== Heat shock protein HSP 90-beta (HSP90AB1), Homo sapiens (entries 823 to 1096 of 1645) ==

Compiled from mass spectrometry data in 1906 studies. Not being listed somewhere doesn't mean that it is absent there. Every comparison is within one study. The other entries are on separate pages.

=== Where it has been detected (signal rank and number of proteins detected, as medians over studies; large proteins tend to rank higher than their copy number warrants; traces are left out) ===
  amnion — #180 of 2100 (1 study)
  thrombus — #160 of 1800 (2 studies, 120 to 200)
  carotid atherosclerotic plaque — #210 of 3000 (2 studies, 190 to 230)
  small intestine epithelium — #120 of 890 (1 study)
  intervertebral disc (Homo sapiens with Mycobacterium tuberculosis) — #150 of 1400 (1 study)
  stratum corneum — #230 of 3500 (1 study)
  sonicate fluid — #170 of 1900 (2 studies, 80 to 260)
  heart left ventricle — #220 of 3100 (5 studies, 83 to 570)
  liver microtissues — #140 of 1300 (1 study)
  urinary bladder — #220 of 3100 (2 studies, 130 to 310)
  medial ganglionic eminence — #110 of 760 (1 study)
  appendix — #190 of 2000 (1 study)
  adipocytes — #260 of 3700 (2 studies, 180 to 340)
  sweat — #130 of 920 (2 studies, 120 to 140)
  subplate — #120 of 830 (1 study)
  kidney — #230 of 2700 (10 studies, middle half 94 to 290)
  prefrontal cortex — #180 of 1600 (3 studies, 28 to 200)
  hepatocytes — #280 of 4100 (7 studies, 200 to 520)
  adipose tissue mast cells — #240 of 3000 (1 study)
  temporal artery — #290 of 4200 (1 study)
  skin mast cells — #240 of 2900 (1 study)
  ocular surface — #180 of 1600 (1 study)
  lateral ganglionic eminence — #130 of 770 (1 study)
  blood platelets — #230 of 2600 (4 studies, 200 to 290)
  motor cortex — #250 of 3000 (1 study)
  lung fibroblasts on scaffold — #90 of 390 (1 study)
  infrarenal aorta — #220 of 2300 (1 study)
  brain parenchyma — #110 of 570 (1 study)
  seminal plasma — #130 of 780 (1 study)
  white blood cells — #210 of 2100 (2 studies, 98 to 330)
  nasal mucosa — #230 of 2400 (2 studies, 200 to 260)
  HCA2 fibroblasts — #210 of 2000 (1 study)
  bronchoalveolar lavage fluid — #200 of 1800 (5 studies, 100 to 330)
  abdominal aorta — #120 of 600 (1 study)
  leukocytes — #140 of 880 (1 study)
  semen — #170 of 1300 (2 studies, 130 to 210)
  striatum — #140 of 840 (1 study)
  tear fluid — #240 of 2400 (7 studies, 56 to 350)
  adrenal medulla — #250 of 2400 (1 study)
  retina — #330 of 4100 (2 studies, 140 to 510)
  uterine fluid — #260 of 2400 (1 study)
  dorsal subventricular zone — #150 of 770 (1 study)
  Hs68 cells — #180 of 1200 (1 study)
  lens — #160 of 880 (2 studies, 83 to 240)
  infected red blood cells (Plasmodium falciparum with Homo sapiens) — #240 of 1900 (1 study)
  intervertebral disc — #200 of 1400 (1 study)
  jejunal mucosa — #440 of 6400 (1 study)
  follicular fluid — #170 of 980 (1 study)
  dermis — #230 of 1800 (2 studies, 210 to 260)
  tubulointerstitium — #200 of 1300 (1 study)
  occipital artery — #360 of 4200 (1 study)
  dental pulp — #160 of 870 (1 study)
  brain capillary — #110 of 390 (1 study)
  chorionic villi — #190 of 1100 (2 studies, 110 to 270)
  glomeruli — #140 of 610 (4 studies, 83 to 240)
  inner limiting membrane — #150 of 670 (1 study)
  tear fluid and conjunctival cells — #190 of 1100 (1 study)
  HBLAK cells — #280 of 2400 (1 study)
  mitral valve — #250 of 1900 (2 studies, 180 to 320)
  right ventricle myocardium — #300 of 2600 (1 study)
  right atrial appendage — #370 of 3900 (1 study)
  cerebral arteries — #120 of 430 (1 study)
  ileal surface epithelium — #200 of 1100 (1 study)
  jaw bone — #83 of 190 (1 study)
  peripheral nerve — #130 of 450 (1 study)
  breast milk — #110 of 270 (2 studies, 20 to 190)
  vestibular schwannoma — #150 of 530 (1 study)
  intestine — #320 of 2400 (2 studies, 130 to 500)
  dermal interstitial fluid — #230 of 1300 (1 study)
  saliva (microbial community with Homo sapiens) — #220 of 1100 (1 study)
  myocardium — #380 of 2800 (1 study)
  carotid artery — #340 of 2200 (1 study)
  duodenum — #270 of 1300 (2 studies, 230 to 310)
  neural retina — #220 of 810 (1 study)
  gingival crevicular fluid — #230 of 880 (1 study)
  arterial media — #200 of 670 (1 study)
  fibroblasts (Homo sapiens with Human betaherpesvirus 5) — #660 of 6900 (1 study)
  bone marrow-derived mesenchymal stromal cells — #210 of 650 (1 study)
  kidney stone — #170 of 400 (1 study)
  drain fluid — #320 of 1500 (1 study)
  blood serum — #210 of 630 (3 studies, 140 to 360)
  umbilical artery — #190 of 500 (1 study)
  mammary gland — #260 of 950 (1 study)
  sputum — #270 of 960 (5 studies, 190 to 290)
  cerebral thrombus — #200 of 530 (1 study)
  jejunal enterocytes — #700 of 6200 (1 study)
  sural nerve — #270 of 920 (1 study)
  mural thrombus — #400 of 1700 (1 study)
  decidua — #420 of 1900 (1 study)
  saliva — #260 of 640 (12 studies, middle half 140 to 340)
  aortic valve — #640 of 3800 (1 study)
  surgical drain fluid — #430 of 1700 (1 study)
  red blood cells — #260 of 620 (6 studies, 200 to 330)
  synovial membrane — #890 of 7000 (1 study)
  lymph — #170 of 250 (1 study)
  coronary artery — #330 of 880 (1 study)
  articular cartilage — #280 of 630 (3 studies, 120 to 610)
  bronchoalveolar lavage fluid (Homo sapiens with Severe acute respiratory syndrome coronavirus 2) — #300 of 720 (1 study)
  intracranial artery — #230 of 420 (1 study)
  skeletal muscle interstitial fluid — #220 of 380 (1 study)
  outer foreskin — #280 of 600 (1 study)
  inner foreskin — #280 of 580 (1 study)
  amniotic fluid cells — #500 of 1800 (3 studies, 140 to 710)
  kidney perfusate — #210 of 310 (1 study)
  outer annulus fibrosus — #470 of 1500 (1 study)
  lymph node perfusate — #480 of 1500 (1 study)
  uterosacral ligament — #370 of 870 (1 study)
  urine — #560 of 2000 (7 studies, 110 to 1200)
  wound fluid — #370 of 750 (1 study)
  blood — #660 of 2200 (2 studies, 440 to 880)
  vitreous humor — #350 of 560 (1 study)
  nucleus pulposus — #450 of 830 (1 study)
  inner annulus fibrosus — #490 of 970 (1 study)
  NP/inner annulus fibrosus — #500 of 990 (1 study)
  blood plasma — #560 of 960 (4 studies, 180 to 600)
  dental plaque (microbial community with Homo sapiens) — #920 of 2500 (1 study)
  mammary xenograft tumor (Homo sapiens with Mus musculus) — #5400 of 8100 (1 study)

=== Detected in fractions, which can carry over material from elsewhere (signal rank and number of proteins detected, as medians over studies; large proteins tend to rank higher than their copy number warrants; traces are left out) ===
  HEK293T cells, gel filtration complex fractions — #1 of 1500 (1 study)
  HEK293T cells, FUS droplets — #2 of 2400 (1 study)
  MEG-01 cells, secretome — #2 of 2300 (1 study)
  kidney organoids, cellular fraction — #3 of 4100 (1 study)
  U937 cells, culture medium — #3 of 2100 (1 study)
  MIA PaCa-2 cells, soluble fraction — #3 of 2000 (1 study)
  H69AR cells, membranes — #2 of 830 (1 study)
  KG-1a cells, SMA-resistant membranes — #4 of 2700 (1 study)
  MDS-L cells, nucleus — #4 of 2400 (1 study)
  Ewing sarcoma xenograft tumors, plasma membrane (Homo sapiens with Mus musculus) — #4 of 1800 (1 study)
  naive pluripotent stem cells, chromatin — #7 of 5600 (1 study)
  K562 cells, NP-40-soluble fraction — #7 of 5400 (1 study)
  DiFi cells, extracellular nanoparticles — #4 of 1300 (1 study)
  HCT116 cells, culture medium — #6 of 2500 (1 study)
  brain microvascular endothelial cells, culture medium — #5 of 1700 (1 study)
  JEG-3 cells, extracellular vesicles (Homo sapiens with Zika virus) — #5 of 1600 (1 study)
  BEAS-2B cells, cytoplasm — #8 of 3800 (1 study)
  rhabdomyosarcoma cells, membranes — #9 of 4500 (1 study)
  iPSC-derived cortical neurons, insoluble fraction — #8 of 3200 (1 study)
  LNCaP cells, extracellular vesicles — #9 of 3800 (1 study)
  induced pluripotent stem cells, culture medium — #6 of 1600 (1 study)
  NBL-S cells, plasma membrane — #11 of 4800 (1 study)
  BV-173 cells, cell surface — #8 of 2500 (1 study)
  pancreatic cancer cells, culture medium — #6 of 1300 (1 study)
  apoptotic bodies, extracellular vesicles — #8 of 2200 (1 study)
  HEK293F cells, cytoplasm — #13 of 5700 (1 study)
  JEG-3 cells, extracellular vesicles — #7 of 1600 (1 study)
  HT-1197 cells, amyloid fraction — #7 of 1500 (1 study)
  K562 cells, lysosomal insoluble fraction — #11 of 3600 (1 study)
  pancreatic cancer stem cells, culture medium — #7 of 1400 (1 study)
  MOLM-14 cells, extracellular vesicles — #11 of 2800 (1 study)
  H1299 cells, nuclear inclusions — #12 of 3300 (1 study)
  RKO cells, culture medium — #10 of 2200 (1 study)
  AMO-1 cells, cell surface — #11 of 2600 (3 studies, 9 to 41)
  MDA-MB-231 cells, cytosol — #14 of 4200 (1 study)
  glioblastoma cells, culture medium — #10 of 2300 (2 studies, 4 to 17)
  HNSCC cell lines, culture medium — #12 of 3000 (1 study)
  IMR-5 cells, plasma membrane — #15 of 4500 (1 study)
  Expi293F cells, extracellular vesicles — #12 of 2900 (1 study)
  HEK293T cells, culture medium — #9 of 1600 (1 study)
  HCT116 cells, membranes — #13 of 3100 (2 studies, 10 to 16)
  SK-OV-3 cells, extracellular vesicles — #8 of 1200 (1 study)
  foreskin fibroblasts, cytoplasm — #18 of 5900 (1 study)
  myoblasts, membranes — #13 of 3000 (1 study)
  HEK293 cells, cytosol — #12 of 2200 (2 studies, 9 to 14)
  HCT116 cells, cytoplasm — #14 of 3000 (2 studies, 10 to 17)
  NALM-6 cells, SMA-resistant membranes — #6 of 580 (1 study)
  K562 cells, extracellular vesicles — #10 of 1700 (2 studies, 10 to 11)
  umbilical vein endothelial cells, mitochondria — #14 of 2900 (1 study)
  HEK293T cells, microsomes — #21 of 6400 (1 study)
  MDA-MB-468 cells, culture medium — #13 of 2400 (1 study)
  SHEP21N cells, membranes — #15 of 3200 (1 study)
  NB-EBC1 cells, plasma membrane — #19 of 5000 (1 study)
  kidney organoids, extracellular matrix — #16 of 3500 (1 study)
  engineered vascular tissue, soluble extract — #25 of 8100 (1 study)
  MIA PaCa-2 cells, culture medium — #14 of 2500 (3 studies, 4 to 200)
  MDA-MB-231 cells, nucleus — #19 of 4600 (1 study)
  MDA-MB-231 cells, sheddome supernatant — #13 of 2100 (1 study)
  C-33 A cells, cytoplasm — #14 of 2300 (1 study)
  L363 cells, cell surface — #16 of 3000 (1 study)
  786-O cells, extracellular vesicles — #8 of 690 (1 study)
  endothelial cells, soluble fraction — #7 of 530 (1 study)
  LAPC-4 cells, extracellular vesicles — #23 of 5600 (1 study)
  16HBE14o- cells, microvesicles — #19 of 3800 (1 study)
  U2OS cells, SDS-insoluble fraction — #10 of 1000 (1 study)
  HEK293F cells, cytosol — #17 of 2900 (1 study)
  NLF cells, plasma membrane — #21 of 4300 (1 study)
  pancreatic cancer cell lines, culture medium — #18 of 2900 (2 studies, 15 to 20)
  HL-60 cells, SMA-resistant membranes — #12 of 1400 (1 study)
  Kelly cells, plasma membrane — #19 of 3400 (1 study)
  breast cancer bone metastatic cells, Dact1 condensates — #11 of 1100 (1 study)
  BxPC-3 cells, extracellular vesicles — #20 of 3600 (2 studies, 8 to 33)
  SUIT-2 cells, culture medium — #15 of 1900 (1 study)
  MM.1S cells, cell surface — #19 of 2900 (1 study)
  16HBE14o- cells, microvesicles (Homo sapiens with Mycobacteroides abscessus) — #24 of 4500 (1 study)
  tumoroids, culture medium — #10 of 760 (1 study)
  SH-SY5Y cells, mitochondria — #20 of 3000 (1 study)
  brain microvascular endothelial cells, extracellular vesicles (Homo sapiens with Escherichia coli) — #13 of 1200 (1 study)
  K562 cells, SMA-resistant membranes — #10 of 710 (1 study)
  OMM2.5 cells, extracellular vesicles — #15 of 1600 (1 study)
  NGP cells, plasma membrane — #28 of 5500 (1 study)
  MCF7 cells, cytosol — #11 of 810 (1 study)
  U2OS cells, nucleus — #22 of 3100 (1 study)
  BLaER1 cells, chromatin — #28 of 4800 (1 study)
  Jurkat cells, extracellular vesicles — #22 of 3100 (2 studies, 15 to 30)
  HD-MB03 cells, nucleus — #19 of 2200 (1 study)
  HS-5 cells, culture medium — #18 of 1900 (1 study)
  pancreatic cells, culture medium — #8 of 370 (1 study)
  engineered vascular tissue, ECM-enriched extract (guanidine) — #37 of 7800 (1 study)
  fibroblasts, cytosol (Homo sapiens with Murine respirovirus) — #33 of 5900 (1 study)
  brain microvascular endothelial cells, extracellular vesicles — #17 of 1500 (3 studies, 8 to 27)
  pancreatic cancer cell lines, cell surface — #26 of 3600 (1 study)
  T128 cells, cell surface — #23 of 2800 (1 study)
  ARH-77 cells, cell surface — #22 of 2500 (1 study)
  3D bone model, culture medium — #21 of 2300 (1 study)
  PC-3 cells, extracellular vesicles — #14 of 1000 (3 studies, 11 to 64)
  RT4 cells, amyloid fraction — #16 of 1300 (1 study)
  pancreatic ductal adenocarcinoma cells, secretome — #25 of 3100 (1 study)
  MDA-MB-231 cells, culture medium — #22 of 2300 (4 studies, 14 to 100)
  T-47D cells, extracellular vesicles — #12 of 690 (1 study)
  SU-DHL-5 cells, chromatin — #27 of 3400 (1 study)
  brain microvessels, microvessels — #19 of 1600 (1 study)
  MIHA cells, extracellular vesicles — #20 of 1800 (1 study)
  RPMI 8226 cells, cell surface — #26 of 2900 (2 studies, 21 to 30)
  fibroblasts, cytosol — #37 of 6100 (1 study)
  MCF7 cells, nucleus — #15 of 980 (1 study)
  MIA PaCa-2 cells, membranes — #23 of 2300 (1 study)
  trophectoderm stem cells, extracellular vesicles — #23 of 2300 (1 study)
  lung cancer cell lines, culture medium — #32 of 4100 (1 study)
  Huh7 cells, cytoplasm — #38 of 5700 (1 study)
  A431 cells, culture medium — #17 of 1100 (1 study)
  trophectoderm stem cells, nanovesicles — #23 of 2100 (1 study)
  U2OS cells, mitochondria-enriched membranes — #32 of 3900 (1 study)
  MT-2 cells, culture medium (Homo sapiens with human T-lymphotropic virus 1) — #15 of 830 (1 study)
  C91/PL cells, virions (Homo sapiens with Human T-lymphotropic virus 1) — #24 of 2100 (1 study)
  virions (Zaire ebolavirus with Homo sapiens) — #31 of 3300 (1 study)
  induced pluripotent stem cells, mitochondria-enriched membranes — #31 of 3300 (1 study)
  H1703 cells, culture medium — #18 of 1100 (1 study)
  MHCCLM3 cells, extracellular vesicles — #21 of 1500 (1 study)
  AC16 cells, extracellular vesicles — #25 of 2000 (1 study)
  vascular smooth muscle cells, extracellular vesicles — #27 of 2300 (2 studies, 13 to 41)
  H522 cells, culture medium — #20 of 1300 (1 study)
  HIPEC cells, extracellular vesicles (Homo sapiens with Human betaherpesvirus 5) — #27 of 2300 (1 study)
  prostate cancer cells, culture medium — #34 of 3600 (2 studies, 11 to 57)
  A549 cells, early endosomes (Homo sapiens with Influenza A virus) — #49 of 7400 (1 study)
  primary NK cells, extracellular vesicles — #24 of 1700 (1 study)
  A549 cells, cytosol (Homo sapiens with Influenza A virus) — #9 of 240 (1 study)
  HUVEC, extracellular matrix deposit — #24 of 1700 (1 study)
  pancreatic cancer cell lines, nucleus — #31 of 2800 (1 study)
  MDA-MB-231 cells, mitochondria — #27 of 2100 (1 study)
  MDA-MB-231 cells, membranes — #39 of 4300 (1 study)
  Jurkat cells, SMA-resistant membranes — #23 of 1500 (1 study)
  HCC4018 cells, culture medium — #23 of 1500 (1 study)
  MHCC97L cells, extracellular vesicles — #23 of 1500 (1 study)
  HEK293 cells, exported nanoparticle-condensate complexes — #31 of 2500 (1 study)
  SH-SY5Y cells, plasma membrane — #42 of 4600 (1 study)
  SupT1 cells, virions (Homo sapiens with Human immunodeficiency virus 1) — #12 of 370 (1 study)
  BEL-1 cells, cell surface — #30 of 2300 (1 study)
  OE21 cells, culture medium — #22 of 1200 (1 study)
  activated naive B cells, cytoplasm — #15 of 560 (1 study)
  OVCAR-8 cells, cell surface — #23 of 1300 (1 study)
  lung microvascular endothelial cells, culture medium — #11 of 300 (1 study)
  fetal cortex cerebroids, soluble ECM fraction — #34 of 2800 (1 study)
  HUVEC, culture medium — #36 of 3100 (1 study)
  HPDE cells, culture medium — #29 of 2000 (1 study)
  CD4+ T cells, extracellular vesicles — #21 of 1000 (1 study)
  P493-6 cells, membranes — #35 of 2700 (1 study)
  spinal cord, synaptoneurosomes — #50 of 5500 (1 study)
  NCCIT cells, membranes — #40 of 3400 (1 study)
  MRC-5 cells, membranes — #30 of 1800 (2 studies, 27 to 32)
  A549 cells, culture medium — #37 of 2900 (2 studies, 21 to 53)
  SK-N-BE(2)-C cells, plasma membrane — #49 of 4900 (1 study)
  LN-18 cells, culture medium — #16 of 510 (1 study)
  SiHa cells, cytoplasm — #33 of 2200 (1 study)
  DiFi cells, supermeres — #24 of 1100 (2 studies, 8 to 39)
  KM12L4a cells, culture medium — #38 of 2700 (1 study)
  HEK293 cells, nucleoplasm — #44 of 3700 (2 studies, 41 to 48)